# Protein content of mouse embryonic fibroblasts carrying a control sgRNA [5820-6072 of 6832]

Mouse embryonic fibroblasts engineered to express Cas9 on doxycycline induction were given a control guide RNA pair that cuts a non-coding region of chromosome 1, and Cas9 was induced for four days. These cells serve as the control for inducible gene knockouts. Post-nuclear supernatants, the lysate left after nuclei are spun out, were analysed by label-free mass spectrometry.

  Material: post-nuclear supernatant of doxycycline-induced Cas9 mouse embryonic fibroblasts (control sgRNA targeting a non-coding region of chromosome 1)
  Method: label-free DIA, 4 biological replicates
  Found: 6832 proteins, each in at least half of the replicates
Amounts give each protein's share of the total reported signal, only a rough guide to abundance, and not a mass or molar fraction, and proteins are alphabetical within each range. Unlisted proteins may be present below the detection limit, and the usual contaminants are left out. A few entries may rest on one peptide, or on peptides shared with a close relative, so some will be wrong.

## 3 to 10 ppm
Protein AAR2 homolog (Aar2); Protein ABHD13 (Abhd13); Alpha/beta hydrolase domain-containing protein 17B (Abhd17b); (Lyso)-N-acylphosphatidylethanolamine lipase (Abhd4); Actin-related protein 8 (Actr8); Adhesion G protein-coupled receptor E5 (Adgre5); Transcription factor Gibbin (Ahdc1); Aldo-keto reductase family 1, member C19 (Akr1c19); Ankyrin repeat and MYND domain-containing protein 2 (Ankmy2); Serine/threonine-protein phosphatase 6 regulatory ankyrin repeat subunit B (Ankrd44); DNA dC->dU-editing enzyme APOBEC-3 (Apobec3); Arfaptin-2 (Arfip2); ADP-ribosylation factor-like protein 2-binding protein (Arl2bp); Splicing regulator ARVCF (Arvcf); Ankyrin repeat and SOCS box protein 3 (Asb3); Asnsd1 upstream reading frame (Asdurf); Putative Polycomb group protein ASXL2 (Asxl2); Cyclic AMP-dependent transcription factor ATF-2 (Atf2); Phospholipid-transporting ATPase IF (Atp11b); Ataxin-1-like (Atxn1l); RIKEN cDNA B230307C23 gene (B230307C23Rik); Beta-1,4 N-acetylgalactosaminyltransferase 1 (B4galnt1); 2-oxoisovalerate dehydrogenase subunit beta, mitochondrial (Bckdhb); BCL2/adenovirus E1B 19 kDa protein-interacting protein 2 (Bnip2); BLOC-1-related complex subunit 5 (Borcs5); Biotinidase (Btd); Mitotic checkpoint serine/threonine-protein kinase BUB1 (Bub1).
BUD13 homolog (Bud13); Mitochondrial potassium channel (Ccdc51); Thyroid transcription factor 1-associated protein 26 (Ccdc59); Hsp90 co-chaperone Cdc37-like 1 (Cdc37l1); Cell division cycle-associated protein 3 (Cdca3); CCAAT/enhancer-binding protein zeta (Cebpz); Cingulin-like protein 1 (Cgnl1); Mitochondrial intermembrane space import and assembly protein 40 (Chchd4); Claudin domain-containing protein 1 (Cldnd1); Dual specificity protein kinase CLK4 (Clk4); Protein CLN8 (Cln8); Clusterin-associated protein 1 (Cluap1); Coilin (Coil); Complexin-2 (Cplx2); Cysteine-rich protein 1 (Crip1); Cytokine receptor-like factor 2 (Crlf2); CREB-regulated transcription coactivator 3 (Crtc3); Beta/gamma crystallin domain-containing protein 3 (Crybg3); Drebrin (Dbn1); DDB1- and CUL4-associated factor 15 (Dcaf15); dCTP pyrophosphatase 1 (Dctpp1); DNA damage-binding protein 2 (Ddb2); DNA fragmentation factor subunit alpha (Dffa); D-glutamate cyclase, mitochondrial (Dglucy); Endoribonuclease Dicer (Dicer1); ATP synthase subunit s, mitochondrial (Dmac2l); Protein DOP1A (Dop1a).
UDP-N-acetylglucosamine--dolichyl-phosphate N-acetylglucosaminephosphotransferase (Dpagt1); Dystrobrevin beta (Dtnb); Probable E3 ubiquitin-protein ligase DTX2 (Dtx2); ETS-related transcription factor Elf-1 (Elf1); Enhancer of polycomb homolog 2 (Epc2); Epsin-3 (Epn3); Splicing factor ESS-2 homolog (Ess2); Exonuclease 3'-5' domain-containing protein 2 (Exd2); Oxaloacetate tautomerase FAHD1, mitochondrial (Fahd1); Protein FAM118A (Fam118a); Protein FAM185A (Fam185a); Family with sequence similarity 98, member C (Fam98c); Forkhead box protein C1 (Foxc1); Alpha-(1,6)-fucosyltransferase (Fut8); Gamma-glutamylcyclotransferase (Ggct); Glucose-induced degradation protein 8 homolog (Gid8); DNA replication complex GINS protein PSF2 (Gins2); Gap junction beta-2 protein (Gjb2); G kinase-anchoring protein 1 (Gkap1); Transcriptional activator GLI3 (Gli3); Golgi reassembly-stacking protein 1 (Gorasp1); Protein GPR108 (Gpr108); G-protein coupled receptor 39 (Gpr39); G-protein-signaling modulator 2 (Gpsm2); Methyltransferase HEMK2 (Hemk2); Homocysteine-responsive endoplasmic reticulum-resident ubiquitin-like domain member 1 protein (Herpud1); Protein HIRA (Hira).
DNA-binding protein inhibitor ID-1 (Id1); Intraflagellar transport protein 122 homolog (Ift122); Protein ILRUN (Ilrun); Phosphatidylinositide phosphatase SAC2 (Inpp5f); Immunity-related GTPase family Q protein (Irgq); Isochorismatase domain-containing protein 2A (Isoc2a); Pre-mRNA-splicing factor ISY1 homolog (Isy1); Integrin alpha-6 (Itga6); Protein JTB (Jtb); Kelch repeat and BTB domain-containing protein 4 (Kbtbd4); Potassium channel tetramerisation domain containing 17 (Kctd17); Lysine-specific demethylase 6A (Kdm6a); Krueppel-like factor 13 (Klf13); Kelch-like protein 42 (Klhl42); Protein KRI1 homolog (Kri1); Lethal(3)malignant brain tumor-like protein 2 (L3mbtl2); Protein lin-9 homolog (Lin9); LIM domain only 7 (Lmo7); Low-density lipoprotein receptor-related protein 6 (Lrp6); Leucine-rich repeat-containing protein 14 (Lrrc14); Leucine-rich repeat serine/threonine-protein kinase 1 (Lrrk1); Complex III assembly factor LYRM7 (Lyrm7); Leucine-zipper-like transcriptional regulator 1 (Lztr1); Macoilin (Maco1); Target of rapamycin complex 2 subunit MAPKAP1 (Mapkap1); Serine/threonine-protein kinase greatwall (Mastl); Mediator of RNA polymerase II transcription subunit 22 (Med22).
Hepatocyte growth factor receptor (Met); rRNA N(6)-adenosine-methyltransferase METTL5 (Mettl5); Lysosomal dipeptide transporter MFSD1 (Mfsd1); Mitotic deacetylase associated SANT domain protein (Mideas); MIT domain-containing protein 1 (Mitd1); DNA-3-methyladenine glycosylase (Mpg); Large ribosomal subunit protein mL52 (Mrpl52); Cytochrome c oxidase subunit 3 (mt-Co3); Bifunctional methylenetetrahydrofolate dehydrogenase/cyclohydrolase 2, mitochondrial (Mthfd2l); Methionine synthase reductase (Mtrr); Microsomal triglyceride transfer protein large subunit (Mttp); Unconventional myosin-VI (Myo6); Neurobeachin (Nbea); NCK-interacting protein with SH3 domain (Nckipsd); Bifunctional heparan sulfate N-deacetylase/N-sulfotransferase 1 (Ndst1); NADH dehydrogenase [ubiquinone] 1 alpha subcomplex subunit 3 (Ndufa3); Nuclear transcription factor Y subunit alpha (Nfya); NHS-like protein 1 (Nhsl1); Nucleoside diphosphate kinase 6 (Nme6); Neuronal pentraxin receptor (Nptxr); Nuclear receptor subfamily 2 group C member 2 (Nr2c2); Protein FAN (Nsmaf); Inositol polyphosphate 5-phosphatase OCRL (Ocrl); 3-oxoacyl-[acyl-carrier-protein] synthase, mitochondrial (Oxsm); Pantothenate kinase 2, mitochondrial (Pank2); Protein mono-ADP-ribosyltransferase PARP10 (Parp10); PAS domain-containing serine/threonine-protein kinase (Pask).
[Pyruvate dehydrogenase [acetyl-transferring]]-phosphatase 1, mitochondrial (Pdp1); p53 and DNA damage-regulated protein 1 (Pdrg1); All trans-polyprenyl-diphosphate synthase PDSS1 (Pdss1); Platelet endothelial aggregation receptor 1 (Pear1); Peroxisome assembly protein 26 (Pex26); PHD finger protein 21A (Phf21a); 1-phosphatidylinositol 3-phosphate 5-kinase (Pikfyve); Membrane-associated tyrosine- and threonine-specific cdc2-inhibitory kinase (Pkmyt1); Plakophilin-1 (Pkp1); 1-phosphatidylinositol 4,5-bisphosphate phosphodiesterase beta-1 (Plcb1); DNA-directed RNA polymerase III subunit RPC2 (Polr3b); Major prion protein (Prnp); UPF0538 protein C2orf76 homolog (Q9CRW3); Rab GTPase-activating protein 1-like (Rabgap1l); RNA guanine-N7 methyltransferase activating subunit (Ramac); Ras GTPase-activating protein 2 (Rasa2); RNA-binding protein 34 (Rbm34); CAAX prenyl protease 2 (Rce1); Ral guanine nucleotide dissociation stimulator-like 3 (Rgl3); E3 ubiquitin-protein ligase RNF170 (Rnf170); E3 ubiquitin-protein ligase RNF26 (Rnf26); Putative RNA polymerase II subunit B1 CTD phosphatase Rpap2 (Rpap2); Ribonuclease P protein subunit p14 (Rpp14); RUS family member 1 (Rusf1); RING1 and YY1-binding protein (Rybp); Protein Smaug homolog 2 (Samd4b); Succinate dehydrogenase assembly factor 1, mitochondrial (Sdhaf1).
Selenocysteine insertion sequence-binding protein 2 (Secisbp2); Serine incorporator 1 (Serinc1); Delta-sarcoglycan (Sgcd); SH2B adapter protein 1 (Sh2b1); Suppressor of IKBKE 1 (Sike1); Proton-coupled zinc antiporter SLC30A5 (Slc30a5); Zinc transporter 6 (Slc30a6); Sodium-coupled neutral amino acid transporter 7 (Slc38a7); Sodium/hydrogen exchanger 8 (Slc9a8); Solute carrier organic anion transporter family member 2A1 (Slco2a1); SWI/SNF-related matrix-associated actin-dependent regulator of chromatin subfamily A-like protein 1 (Smarcal1); Sorting nexin-11 (Snx11); Ankyrin repeat domain-containing protein SOWAHC (Sowahc); Transcription factor SOX-9 (Sox9); Spindlin interactor and repressor of chromatin-binding protein (Spindoc); Alpha-N-acetyl-neuraminyl-2,3-beta-galactosyl-1,3-N-acetyl-galactosaminide alpha-2,6-sialyltransferase (St6galnac4); TAF5-like RNA polymerase II p300/CBP-associated factor-associated factor 65 kDa subunit 5L (Taf5l); TRAF family member-associated NF-kappa-B activator (Tank); TBC1 domain family member 31 (Tbc1d31); TBC1 domain family member 4 (Tbc1d4); TBC1 domain family member 7 (Tbc1d7); TATA box-binding protein-like 1 (Tbpl1); Transcription factor E2-alpha (Tcf3); T-complex protein 11-like protein 1 (Tcp11l1); Testis-expressed protein 2 (Tex2); Thrombospondin-3 (Thbs3); Mitochondrial import inner membrane translocase subunit Tim10 (Timm10).
Protein Tob2 (Tob2); Tsukushi (Tsku); Tetraspanin-3 (Tspan3); E3 ubiquitin-protein ligase TTC3 (Ttc3); Tetratricopeptide repeat protein 33 (Ttc33); Gamma-taxilin (Txlng); Ubiquitin-conjugating enzyme E2 J2 (Ube2j2); Ubiquitin carboxyl-terminal hydrolase isozyme L1 (Uchl1); Protein unc-119 homolog A (Unc119); Ubiquinol-cytochrome c reductase complex assembly factor 5 (Uqcc5); Ubiquitin carboxyl-terminal hydrolase 30 (Usp30); Ubiquitin carboxyl-terminal hydrolase 40 (Usp40); Vesicle-associated membrane protein 2 (Vamp2); GATOR2 complex protein WDR59 (Wdr59); Zinc finger and BTB domain containing 21 (Zbtb21); Zinc finger CCHC domain-containing protein 2 (Zcchc2); Palmitoyltransferase ZDHHC5 (Zdhhc5); Zinc finger protein 869 (Zfp869); Zinc finger protein 871 (Zfp871); Zinc finger protein 277 (Znf277); Zinc finger protein 511 (Znf511); U2 small nuclear ribonucleoprotein auxiliary factor 35 kDa subunit-related protein 2 (Zrsr2); ZZ-type zinc finger-containing protein 3 (Zzz3).

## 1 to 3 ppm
ATPase family gene 2 protein homolog B (Afg2b); Anthrax toxin receptor 2 (Antxr2); Autophagy-related protein 2 homolog A (Atg2a); BRCA1-associated RING domain protein 1 (Bard1); RecQ-like DNA helicase BLM (Blm); Breast cancer type 1 susceptibility protein homolog (Brca1); Centrosomal protein of 41 kDa (Cep41); Centrin-3 (Cetn3); Cytochrome c oxidase assembly protein COX14 (Cox14); Protein CREG1 (Creg1); Eukaryotic translation initiation factor 4E-binding protein 1 (Eif4ebp1); Beta-enolase (Eno3); Epsin-1 (Epn1); FLYWCH-type zinc finger-containing protein 1 (Flywch1); Forkhead box protein P4 (Foxp4).
Tyrosine-protein kinase FRK (Frk); Gem-associated protein 7 (Gemin7); Glutathione S-transferase C-terminal domain-containing protein (Gstcd); SWI/SNF-related matrix-associated actin-dependent regulator of chromatin subfamily E member 1-related (Hmg20b); Iron-sulfur cluster co-chaperone protein HscB (Hscb); KAT8 regulatory NSL complex subunit 3 (Kansl3); Histone acetyltransferase KAT8 (Kat8); Mitochondrial ribosome associated GTPase 2 (Mtg2); Nuclear factor related to kappa-B-binding protein (Nfrkb); Non-structural maintenance of chromosomes element 4 (Nsmce4a); OTU domain-containing protein 5 (Otud5); Protein mono-ADP-ribosyltransferase PARP14 (Parp14); Serine/threonine-protein phosphatase 2A 56 kDa regulatory subunit beta isoform (Ppp2r5b); Endothelial protein C receptor (Procr); Ras-related protein Rab-28 (Rab28).
N-acylglucosamine 2-epimerase (Renbp); Required for excision 1-B domain-containing protein (Rex1bd); Probable helicase senataxin (Setx); Heparan N-sulfatase (Sgsh); SH2 domain-containing adapter protein B (Shb); Spindle and centriole-associated protein 1 (Spice1); Transcription initiation factor TFIID subunit 8 (Taf8); Transmembrane protein 50B (Tmem50b); DGAT1/2-independent enzyme synthesizing storage lipids (Tmem68); Tripartite motif-containing protein 44 (Trim44); Spermatogenesis-defective protein 39 homolog (Vipas39).